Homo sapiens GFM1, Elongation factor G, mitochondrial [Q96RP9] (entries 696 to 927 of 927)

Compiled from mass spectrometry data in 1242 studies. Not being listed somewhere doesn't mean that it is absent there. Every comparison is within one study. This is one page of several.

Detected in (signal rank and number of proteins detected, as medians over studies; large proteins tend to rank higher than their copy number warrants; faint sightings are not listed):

- brainstem organoids	rank 2000 of 3000 (1 study)
- MUTZ-3 cells	rank 2400 of 4200 (1 study)
- placental villi (Homo sapiens with Zika virus)	rank 2100 of 3200 (1 study)
- iPSC-derived podocytes	rank 2100 of 3400 (1 study)
- HMEC-1 cells	rank 2100 of 3300 (1 study)
- lung	rank 2800 of 5800 (3 studies, 1700 to 3300)
- pelvis	rank 2700 of 5400 (1 study)
- vertebra bone marrow	rank 2700 of 5400 (1 study)
- CA1 region of hippocampus	rank 2700 of 5300 (1 study)
- vertebra	rank 2800 of 5700 (1 study)
- skull	rank 2400 of 4200 (2 studies, 2300 to 2600)
- epidermis of skin equivalent	rank 2300 of 3700 (1 study)
- olfactory bulb	rank 2200 of 3300 (1 study)
- craniopharyngioma	rank 2300 of 3600 (1 study)
- regulatory T cells	rank 2100 of 3100 (1 study)
- BeWo b30 cells	rank 2500 of 4000 (1 study)
- pancreatic stroma	rank 2900 of 5300 (1 study)
- KARPAS-45 cells	rank 2300 of 3400 (1 study)
- pluripotent stem cell-derived neurons	rank 2600 of 4100 (1 study)
- NLF cells	rank 2400 of 3600 (1 study)
- occipital cortex	rank 2500 of 3800 (1 study)
- skin-derived mast cells	rank 2600 of 4100 (1 study)
- SK-HEP-1 cells	rank 2500 of 3600 (1 study)
- hippocampus	rank 2700 of 4200 (3 studies, 1800 to 2800)
- high-grade glioma	rank 2900 of 4600 (1 study)
- kidney organoids	rank 2800 of 4200 (1 study)
- pelvis bone marrow	rank 3200 of 5500 (1 study)
- urinary bladder	rank 3000 of 4600 (1 study)
- perirhinal cortex	rank 3300 of 4900 (1 study)

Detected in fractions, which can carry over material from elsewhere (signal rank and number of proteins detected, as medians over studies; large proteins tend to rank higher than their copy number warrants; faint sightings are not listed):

- PC-3 cells, membranes	rank 110 of 4600 (1 study)
- SH-SY5Y cells, mitochondria	rank 140 of 3000 (1 study)
- HAP1 cells, mitochondria	rank 140 of 2700 (1 study)
- K562 cells, mitochondria	rank 210 of 3100 (1 study)
- HEK293T cells, mitochondria	rank 220 of 2800 (3 studies, 140 to 270)
- U2OS cells, mitochondria	rank 230 of 2100 (1 study)
- K562 cells, mitochondria soluble fraction	rank 250 of 2200 (1 study)
- MOLM-13 cells, mitochondria	rank 260 of 2100 (1 study)
- HCT116 cells, mitochondria	rank 190 of 1000 (1 study)
- fibroblasts, mitochondria	rank 310 of 2300 (1 study)
- HepG2 cells, mitochondria	rank 270 of 1700 (1 study)
- virions (Zaire ebolavirus with Homo sapiens)	rank 380 of 3300 (1 study)
- K562 cells, NP-40-soluble fraction	rank 490 of 5400 (1 study)
- U2OS cells, mitochondrial membranes	rank 400 of 3600 (1 study)
- HEK293 cells, mitochondria	rank 380 of 3100 (6 studies, 200 to 860)
- K562 cells, lysosomal insoluble fraction	rank 430 of 3600 (1 study)
- K562 cells, lysosomes	rank 460 of 3700 (1 study)
- metastatic melanoma tissue, extracellular vesicles	rank 650 of 6000 (1 study)
- skeletal muscle, mitochondria-enriched fraction	rank 280 of 1100 (1 study)
- fibroblasts, organelles	rank 700 of 6700 (1 study)
- brain, sarkosyl-insoluble fraction	rank 430 of 2500 (1 study)
- MIA PaCa-2 cells, soluble fraction	rank 420 of 2000 (1 study)
- Huh7 cells, cytoplasm	rank 710 of 5700 (1 study)
- fibroblasts, organelles (Homo sapiens with Murine respirovirus)	rank 770 of 6700 (1 study)
- U2OS cells, mitochondria-enriched membranes	rank 620 of 3900 (1 study)
- induced pluripotent stem cells, mitochondria-enriched membranes	rank 610 of 3300 (1 study)
- plasma cells, cell surface	rank 640 of 3500 (1 study)
- fibroblasts, nucleus	rank 880 of 6600 (1 study)
- adipocytes, mitochondria	rank 500 of 2000 (1 study)
- fibroblasts, nucleus (Homo sapiens with Murine respirovirus)	rank 960 of 6600 (1 study)
- umbilical vein endothelial cells, mitochondria	rank 640 of 2900 (1 study)
- iPSC-derived cortical neurons, insoluble fraction	rank 710 of 3200 (1 study)
- HEK293 cells, nucleoplasm	rank 780 of 3700 (2 studies, 630 to 920)
- HEK293 cells, soluble fraction	rank 840 of 4300 (1 study)
- EBV B lymphoblastoid cells, cell surface	rank 670 of 2700 (1 study)
- T47D cells, mitochondria	rank 600 of 2100 (1 study)
- HCT116 cells, nucleus	rank 920 of 4700 (1 study)
- cerebral cortex, synaptoneurosomes	rank 1000 of 5400 (1 study)
- glioblastoma cells, mitochondria-associated membranes	rank 1300 of 7500 (1 study)
- HEK293T cells, lysosomes	rank 780 of 2600 (1 study)
- HEK293F cells, microsomes	rank 910 of 3500 (1 study)
- RPMI 8226 cells, cell surface	rank 910 of 3400 (1 study)
- angular gyrus, sarkosyl-insoluble fraction	rank 1400 of 7500 (1 study)
- IMR-90 cells, insoluble fraction	rank 1400 of 7300 (1 study)
- 16HBE14o- cells, microvesicles	rank 1100 of 3800 (1 study)
- BLaER1 cells, chromatin	rank 1300 of 4800 (1 study)
- brain white matter, myelin	rank 1300 of 4600 (1 study)
- HBEC34-KT cells, culture medium	rank 1400 of 5000 (1 study)
- spinal cord, synaptoneurosomes	rank 1400 of 5500 (1 study)
- foreskin fibroblasts, cytoplasm	rank 1600 of 5900 (1 study)
- LAPC-4 cells, extracellular vesicles	rank 1600 of 5600 (1 study)
- engineered vascular tissue, ECM-enriched extract (guanidine)	rank 2200 of 7800 (1 study)

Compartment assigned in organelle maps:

- mitochondrion	U2OS cells, Flp-In 293 cells, MRC-5 cells, fibroblasts, liver, HEK293 cells, SGBS adipocytes, THP-1 cells, iPSC-CMs, CFBE41o- cells, A549 cells

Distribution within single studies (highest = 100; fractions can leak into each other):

- biliary tract cancer cell lines 100, autonomic ganglia cancer cell lines 81, upper aerodigestive tract cancer cell lines 69, esophagus cancer cell lines 67, down to haematopoietic and lymphoid cancer cell lines 37
- HBMEC/ciB cells plasma membrane 100, HBMEC/ciB cells crude membranes 92, hCMEC/D3 cells plasma membrane 48, hCMEC/D3 cells crude membranes 44
- HCC1937 cells 100, SK-BR-3 cells 83, HCC1569 cells 82, LCC2 cells 58, down to HCC1187 cells 38
- T47D cells 100, HCC38 cells 85, BT-20 cells 63, SUM149PT cells 63, down to CAL-51 cells 54
- HT-29 cells 100, RKO cells 89, induced pluripotent stem cells 54
- HL-60 cells 100, THP-1 cells 51, SIG-M5 cells 51, MM6 cells 45, down to Kasumi-1 cells 21
- SH-4 cells 100, SK-MEL-1 cells 72, SK-MEL-3 cells 59, G-361 cells 46, down to A375 cells 27
- KYSE-270 cells 100, SU.86.86 cells 52, TT cells 42, COR-L24 cells 18
- NUGC cells 100, HFE cells 48, MKN cells 31
- CAL-33 cells 100, SK-N-AS cells 100, HEK293T cells 64, Jurkat cells 32
- HEK293T cells 100, HCT116 cells 61, RPE1 cells 53, U2OS cells 40
- HuH-1 cells 100, PH5CH hepatocytes 90, PLC/PRF/5 cells 89, HuH-6 cells 88, down to HLE cells 21
- A431 cells 100, SK-MEL-2 cells 81, K562 cells 80, NCI-H1975 cells 80, down to NCI-H2030 cells 31
- SW1990 cells 100, PANC-1 cells 93, MIA PaCa-2 cells 74, AsPC-1 cells 59, down to HPAC cells 53
- LNCaP cells 100, MCF7 cells 60, K562 cells 57, A549 cells 48, down to Jurkat cells 16
- HuH-1 cells 100, PH5CH-LTm cells 90, PH5CH cells 89, PLC/PRF/5 cells 89, down to HLE cells 21
- GIN31 cells 100, GIN28 cells 69, GIN8 cells 67, astrocytes 39
- NIH:OVCAR-3 cells 100, OVSAHO cells 96, KURAMOCHI cells 84, CaOV3 cells 72, down to SK-OV-3 cells 20
- fractions of neural stem cells: cytosol 100, whole 91, nucleus 25
- NOMO-1 cells 100, MOLM-16 cells 50, K562 cells 35
- MCF10A cells 100, BT-549 cells 47, MDA-MB-231 cells 26
- fractions of HEK293T cells: whole 100, REEP5-positive ER membrane vesicles 96, microsomes 48
- fractions of HEK293T cells: whole 100, microsomes 49, SEC61b-positive ER membrane vesicles 47
- fractions of MDA-MB-231 cells: motile vesicles 100, blebbisomes 48, large extracellular vesicles 34, small extracellular vesicles 11

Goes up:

- human 22Rv1 prostate cancer cells vs human RWPE-1 benign prostate epithelial cells | 22Rv1 prostate cancer cells vs benign RWPE-1 cells, both in MEM | 1.7× (n=3)
- human A549 lung adenocarcinoma cells | dexamethasone (1 µM, 48 h) vs untreated | 1.7× (n=4)
- adrenal gland tissue from children | adrenocortical tumour vs normal adrenal tissue | 1.8× (n=32)
- primary B cells isolated from human peripheral blood and cultured | EBV infection (2 days) vs uninfected | 1.7× (n=3)
- primary B cells isolated from human peripheral blood and cultured | EBV infection (4 days) vs uninfected | 1.6× (n=3)
- primary B cells isolated from human peripheral blood and cultured | EBV infection (7 days) vs uninfected | 1.4× (n=3)
- primary B cells isolated from human peripheral blood and cultured | EBV infection (14 days) vs uninfected | 1.4× (n=3)
- primary B cells isolated from human peripheral blood and cultured | EBV infection (28 days) vs uninfected | 1.6× (n=3)
- human bone marrow-derived mesenchymal stromal cells expanded in culture | adipogenic differentiation (14 days) vs undifferentiated | 1.7× (n=5)
- primary chronic lymphocytic leukemia B cells from peripheral blood of patients, cultured ex vivo | 48 h after BCR stimulation vs before stimulation | 1.6× (n=6)
- primary chronic lymphocytic leukemia B cells from peripheral blood of patients, cultured ex vivo | 96 h after BCR stimulation vs before stimulation | 2× (n=6)
- normal human dermal fibroblasts cultured in vitro | conversion into adipocyte-like cells vs non-converted fibroblasts | 1.7× (n=6)
- adipocytes differentiated in culture from stromal vascular fraction cells of human subcutaneous adipose tissue | rosiglitazone vs solvent control | 3.8× (n=7)
- laser-microdissected epithelial cells from human fallopian tube lesions and high-grade serous carcinoma | invasive carcinoma vs FOXJ1-negative epithelium | 1.6× (n=6)
- human HFF-1 foreskin fibroblasts | HCMV infection (48 h) vs mock, in wild-type cells | 1.5× (n=4)
- human HFF-1 foreskin fibroblasts | HCMV infection (72 h) vs mock, in wild-type cells | 2× (n=4)
- human HFF-1 foreskin fibroblasts | HCMV infection (72 h) vs mock, in ZAP knockout cells | 1.8× (n=4)
- human HMC3 microglial cells | Torin2 (24 h) vs DMSO | 1.5× (n=3)
- human HT-1080 fibrosarcoma cells | miR-940 overexpression vs control pre-miR transfection | 1.5× (n=4)
- human IMR-32 neuroblastoma cells stably transduced with shRNA lentivirus | PHLDA1 silencing vs control shRNA | 1.9× (n=5)
- day-12 induced neurons derived from human H9 embryonic stem cells | FAM134A/B/C, TEX264 and CCPG1 quintuple knockout vs wild type | 1.6× (n=3)
- day-12 induced neurons derived from human H9 embryonic stem cells | CCPG1 loss added to FAM134A/B/C and TEX264 quadruple knockout (quintuple vs quadruple knockout) | 1.4× (n=3)
- human iPSC-derived cardiomyocytes | day 60 vs day 5 of maturation, cTnC D65A mutant | 1.8× (n=3)
- human NGN3-inducible iPSC-derived neurons (NGN3m line) differentiated in culture | day 5 vs day 0 of doxycycline-induced NGN3 differentiation | 1.6× (n=3)
- human NGN3-inducible iPSC-derived neurons (NGN3m line) differentiated in culture | day 5 vs day 3 of doxycycline-induced NGN3 differentiation | 1.6× (n=3)
- human Ff-I01 iPSCs differentiated into hepatocyte-like cells in 2D culture | day 13 of differentiation vs day 0 iPSCs | 1.6× (n=3)
- human Ff-I01 iPSCs differentiated into hepatocyte-like cells in 2D culture | day 17 of differentiation vs day 0 iPSCs | 2.5× (n=2)
- human Ff-I01 iPSCs differentiated into hepatocyte-like cells in 2D culture | day 21 of differentiation vs day 0 iPSCs | 1.7× (n=3)
- human K562 chronic myeloid leukemia cells and their imatinib-resistant derivative ImR | imatinib-resistant ImR vs parental K562, both drug-free | 1.6× (n=4)
- human LNCaP prostate cancer cells vs human RWPE-1 benign prostate epithelial cells | LNCaP prostate cancer cells vs benign RWPE-1 cells, both in MEM | 2.4× (n=3)
- human LNCaP cells grown in charcoal-stripped serum medium | 10 nM R1881 vs ethanol vehicle | 2.6× (n=3)
- pancreatic cells differentiated in vitro from human embryonic stem cell line HUES8 | day 59 duct-like organoids vs day 13 pancreatic progenitors | 1.7× (n=3)
- human SKOV3-IP1 ovarian cancer cells | 500 nM decitabine vs untreated | 1.5× (n=3)
- human THP-1 cells | Semliki Forest virus infection vs mock | 1.6× (n=4)
- human UM-Chor1 chordoma cells expressing Cas9 | TBXT-inhibiting DARPin D4 vs control DARPin E3_5, both with non-targeting sgRNA | 1.5× (n=3)

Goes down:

- brain organoids derived from human induced pluripotent stem cells | prototypic OROV BeAn infection vs mock | 2.2× (n=3)
- brain organoids derived from human induced pluripotent stem cells | novel reassortant OROV infection vs mock | 1.9× (n=3)
- human BT-12 atypical teratoid/rhabdoid tumor cells | KIF3A knockdown vs control siRNA | 1.7× (n=4)
- human BT-549 breast cancer cells vs human MCF-10A breast epithelial cells | BT-549 triple-negative breast cancer cells vs non-tumorigenic MCF-10A cells | 2.1× (n=9)
- human Calu-3 cells | SARS-CoV-2 infection (24 h) vs mock | 1.4× (n=3)
- engineered cardiac microtissues from human embryonic stem cell-derived cardiomyocytes and fibroblasts | hESC-macrophage engraftment vs no macrophages, day 3 | 1.6× (n=7)
- human cerebral organoids derived from stem cells | day 25 vs day 0 of differentiation | 1.5× (n=4)
- human cerebral organoids derived from stem cells | day 43 vs day 0 of differentiation | 1.6× (n=4)
- human cerebral organoids derived from stem cells | day 70 vs day 0 of differentiation | 1.9× (n=4)
- human cerebral organoids derived from stem cells | day 120 vs day 0 of differentiation | 2× (n=4)
- human DU145 prostate cancer cells | GC7 vs untreated | 3× (n=3)
- embryoid bodies differentiated from human hi12 iPSCs vs human hi12 induced pluripotent stem cells | embryoid bodies vs iPSCs | 1.3× (n=3)
- embryoid bodies differentiated from human HS980 embryonic stem cells vs human HS980 embryonic stem cells | embryoid body differentiation vs undifferentiated stem cells | 1.4× (n=3)
- human HaCaT keratinocyte cell line | conditioned medium from UVA-irradiated NHEK vs from non-irradiated NHEK | 1.7× (n=7)
- human HEK293 cells | COX6B1 knockout vs wild type | 1.6× (n=3)
- human HEK293 cells | ATP5F1B knockout vs wild type | 2× (n=3)
- human HEK293T cells | chronic heat stress 39 °C for 1 day vs 37 °C, Hsp90α knockout | 1.6× (n=3)
- human HEK293T cells | chronic heat stress 39 °C for 4 days vs 37 °C, Hsp90α knockout | 2.1× (n=3)
- human HEK293T cells | chronic heat stress 39 °C for 1 day vs 37 °C, Hsp90β knockout | 1.6× (n=3)
- human HEK293T cells | chronic heat stress 39 °C for 4 days vs 37 °C, Hsp90β knockout | 2× (n=3)
- human HEK293T cells | cysteine-free medium vs complete medium (24 h) | 1.6× (n=4)
- human HEK293T cells | MLN4924 vs DMSO in cysteine-free medium | 2× (n=4)
- hepatic progenitor cells (day 9 of differentiation) derived from human embryonic stem cells | HNF4A DNA-binding domain deletion vs wild type, at day 9 | 2.5× (n=4)
- immature hepatocytes (day 16 of differentiation) derived from human embryonic stem cells | HNF4A DNA-binding domain deletion vs wild type, at day 16 | 2.7× (n=4)
- human HT-1080 fibrosarcoma cells | elesclomol with CuCl2 vs vehicle (DMSO) | 2.8× (n=3)
- human HT-29 colorectal adenocarcinoma cells | 50 µM mitragynine (24 h) vs DMSO vehicle | 1.5× (n=5)
- human hTERT RPE-1 retinal pigment epithelial cells | ionizing radiation-induced senescence vs proliferating cells | 1.6× (n=4)
- human imBMEP-A immortalized bone marrow erythroid progenitor cells | day 7 vs day 0 of differentiation | 5× (n=8)
- H9 human embryonic stem cells differentiating into induced neurons by NGN2 induction | day 6 vs day 0 of neuronal differentiation | 1.5× (n=2)
- H9 human embryonic stem cells differentiating into induced neurons by NGN2 induction | day 8 vs day 0 of neuronal differentiation | 1.4× (n=2)
- H9 human embryonic stem cells differentiating into induced neurons by NGN2 induction | day 10 vs day 0 of neuronal differentiation | 1.4× (n=2)
- H9 human embryonic stem cells differentiating into induced neurons by NGN2 induction | day 12 vs day 0 of neuronal differentiation | 1.7× (n=2)
- human iPSC-derived NGN2-induced glial-free excitatory neurons (igNeurons) differentiated from iPSCs | 9 days of differentiation vs undifferentiated iPSCs | 1.7× (n=3)
- intestinal biopsies (ileum or colon) from newly diagnosed, treatment-naive patients and healthy controls | Crohn's disease vs healthy control | 1.7× (n=67)
- human K029A melanoma cells | chronic BRAF-inhibitor resistant vs parental, both DMSO-treated | 1.4× (n=3)
- human K562 cells with SNORD127 gene inactivated | PMA vs untreated, in SNORD127-inactivated cells | 1.5× (n=3)
- lysosomes isolated by Lyso-IP from human K562 CRISPRi cells (total lysosomal extract) | MYLIP knockdown vs non-targeting control | 1.4× (n=3)
- human LUHMES cells differentiated towards neurons in culture | day 15 of differentiation vs day 0, wild type | 2× (n=3)
- human MCF10A cells | TGF-β1 (10 days) vs untreated | 1.4× (n=2)
- human MDA-MB-231 triple-negative breast cancer cells | TR-57 (150 nM, 48 h) vs DMSO vehicle | 2.9× (n=11)
- human MDA-MB-231 breast cancer cells vs human MCF-10A breast epithelial cells | MDA-MB-231 triple-negative breast cancer cells vs non-tumorigenic MCF-10A cells | 3.9× (n=9)
- 3D neural stem cell spheroids derived from human SBAD2 iPSCs by neural induction vs human SBAD2 induced pluripotent stem cells | day 21 neural stem cells vs day 0 iPSCs | quantified only in hiPSC D0 (n=5)
- hSYN1::dTomato-positive cells FACS-sorted from telencephalic organoids grown from human H9 dual reporter stem cells | day 120 vs day 40 in hSYN1::dTomato+ neurons | 1.3× (n=3)
- formalin-fixed paraffin-embedded pancreas tissue from people | pancreatoblastoma vs normal | 1.8× (n=9)
- formalin-fixed paraffin-embedded pancreas tissue from people | pancreatoblastoma vs acinar cell carcinoma | 2.1× (n=10)
- human ReNcell neural stem cells differentiated into neurons | day 3 vs day 0 of neuronal induction, 2D culture | 1.5× (n=2)
- human ReNcell neural stem cells differentiated into neurons | day 8 vs day 0 of neuronal induction, 2D culture | 1.6× (n=2)
- human ReNcell neural stem cells differentiated into neurons | day 18 vs day 0 of neuronal induction, 2D culture | 1.4× (n=2)
- human RPE1 cells arrested in G1 with palbociclib | palbociclib 6 days vs 2 days | 1.3× (n=3)
- human SEM B-cell acute lymphoblastic leukemia cells carrying an auxin-inducible degron on CTCF | CTCF degradation by IAA (24 h) vs untreated | 1.4× (n=3)
- human SEM B-cell acute lymphoblastic leukemia cells carrying an auxin-inducible degron on CTCF | CTCF degradation by IAA (48 h) vs untreated | 1.6× (n=3)
- human SH-SY5Y neuroblastoma cells | differentiated vs undifferentiated, wild type | 1.9× (n=3)
- sonicate fluid from arthroplasty components removed at revision surgery from people | periprosthetic joint infection vs non-infectious arthroplasty failure | 1.9× (n=24)
- human SUM159 breast cancer cells | MZ1-resistant vs parental | 1.6× (n=4)
- human U1 promonocytic cells latently infected with HIV-1 | DON vs untreated | 1.3× (n=3)
- human U1 promonocytic cells latently infected with HIV-1 | DON plus prostratin vs untreated | 1.4× (n=3)

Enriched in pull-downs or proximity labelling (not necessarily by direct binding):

- anti-FLAG pull-downs from human BT-12 atypical teratoid rhabdoid tumor cells | 3xFLAG-AMBRA1 pull-down vs 3xFLAG alone | 3.2× (n=5)
- streptavidin pull-downs of biotinylated proteins from human HCT116 cells expressing endogenous miniTurbo fusions | TOM20-miniTurbo BioID vs CPT1A-miniTurbo BioID control | 8× (n=2)
- streptavidin pull-downs of biotinylated proteins from mitochondria of human HEK293 Flp-In T-REx cells expressing BirA* fusions | GTPBP8-BirA* vs mitochondrial targeting sequence-BirA* control | 4× (n=3)
- streptavidin pull-downs of biotinylated proteins from mitochondria of human HEK293 Flp-In T-REx cells expressing BirA* fusions | GTPBP8 S124A-BirA* vs mitochondrial targeting sequence-BirA* control | 2.9× (n=3)
- streptavidin pull-downs of biotin-labelled proteins from human HEK293 cells expressing mitochondrial matrix-targeted APEX2 | MTS-APEX2 labelling pull-down vs negative control | 46× (n=3)
- streptavidin pull-downs of APEX2-biotinylated proteins from human HEK293T cells | lysosomal APEX2 (LAMP1) vs cytosolic APEX2 (NES) | 2.5× (n=3)
- anti-HA pull-downs from human HEK293T AIFM1 knockout cells | AIFM1-HA pull-down vs mock | quantified only in AIFM1-HA (n=4)
- streptavidin pull-downs from methanol-fixed human HEK293T cells expressing profilin 1 variants, labelled in trans with antibody-APEX2 | SunTag-tagged PFN1 C71G vs untagged PFN1 C71G | 4.1× (n=3)
- streptavidin pull-downs from methanol-fixed human HEK293T cells expressing profilin 1 variants, labelled in trans with antibody-APEX2 | SunTag-tagged PFN1 M114T vs untagged PFN1 M114T | 2.6× (n=3)
- anti-FLAG pull-downs from human HEK293T cells | NUDT5-3xFlag pull-down vs untagged control pull-down | 2.2× (n=3, technical repeats)
- anti-FLAG pull-downs from human HEK293T cells | NUDT5 Y74F-3xFlag pull-down vs untagged control pull-down | 2.3× (n=3, technical repeats)
- biotin-azide Neutravidin pull-downs of photo-crosslinked probe-labelled proteins from human SJSA-1 cells | OB-b3 probe (1 µM) vs null probe (20 µM) | quantified only in OB-b3 probe (n=4)

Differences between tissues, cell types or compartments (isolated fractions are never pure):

- Homo sapiens | embryonal carcinoma cells vs foreskin fibroblasts | 2.4× higher (n=3)
- archival FFPE triple-negative breast cancer tissue, laser-microdissected cellular neighborhoods | immune-enriched vs tumor-enriched cellular neighborhood | 2.2× lower (n=4)
- Homo sapiens | cancer-associated fibroblasts vs cancer cell lines | 2.3× lower (n=3)
- Homo sapiens CD4+ T cells | membrane/organelle fraction vs cytosol, resting cells | 4.9× higher (n=3)
- Homo sapiens | cultured fibroblasts vs cultured keratinocytes | 2.1× lower (n=5)
- Homo sapiens | embryonic stem cells vs foreskin fibroblasts | 2.2× higher (n=3)
- Homo sapiens | fibroblasts vs iPSCs | 1.3× lower (n=3)
- Homo sapiens | foreskin fibroblasts vs HS980 embryonic stem cells | 1.4× lower (n=3)
- Homo sapiens plasma membrane | HBMEC/ciB vs hCMEC/D3 plasma membrane | 1.8× higher (n=3)
- Homo sapiens | HCT116 vs HCT15 cells, both with BSA vehicle | 1.6× lower (n=6)
- Homo sapiens HEK293F cells | nuclear fraction vs cytoplasmic fraction | 3.2× lower (n=4)
- human HEK293T cells expressing cleavable epitope-tagged REEP5 | microsomes vs cell lysate | 2.1× lower (n=3)
- human HEK293T cells expressing cleavable epitope-tagged SEC61b | microsomes vs cell lysate | 2× lower (n=3)
- Homo sapiens | HLE cells vs PH5CH hepatocytes | 3.4× lower (n=3)
- Homo sapiens | HT-29 cells vs iPSCs | 1.9× higher (n=3)
- Homo sapiens iPSC-derived cortical neurons | neurites vs somata, wild-type ZNF804A | 1.6× lower (n=5)
- extracellular vesicles from conditioned medium of human Jurkat cells | 30,000 g pellet vs 10,000 g pellet | 3× lower (n=3)
- extracellular vesicles from conditioned medium of human Jurkat cells | 100,000 g pellet vs 10,000 g pellet | 4.9× lower (n=3)
- extracellular vesicles from human MDA-MB-231 breast cancer cells | MoVes vs small EVs | 9.8× higher (n=3)
- human neural stem cells | nucleus vs whole cell input | 3.6× lower (n=4)
- human neural stem cells | nucleus vs cytosol | 4× lower (n=4)
- Homo sapiens | RKO cells vs iPSCs | 1.6× higher (n=3)

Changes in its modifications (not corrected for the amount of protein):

- S91 phosphorylation (Q96RP9): human PANC-1 pancreatic carcinoma cells | vvDD-IL2 vaccinia virus infection vs mock | 1.3× higher (n=4)